Tc00.1047053409117.10 – Dynein light chain in Trypanosoma cruzi

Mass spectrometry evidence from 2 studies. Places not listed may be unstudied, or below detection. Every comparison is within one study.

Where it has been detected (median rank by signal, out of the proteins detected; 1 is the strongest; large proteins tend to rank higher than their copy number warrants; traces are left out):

  epimastigotes: no. 2300 of 7500 (1 study)
  cultured cells: no. 2100 of 3200 (1 study)
  amastigotes: no. 2700 of 4700 (1 study)

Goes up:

  Trypanosoma cruzi Sylvio X10 metacyclic trypomastigotes purified from culture vs Trypanosoma cruzi Sylvio X10 epimastigotes from axenic culture; metacyclic trypomastigotes vs epimastigotes: 2x (n=4)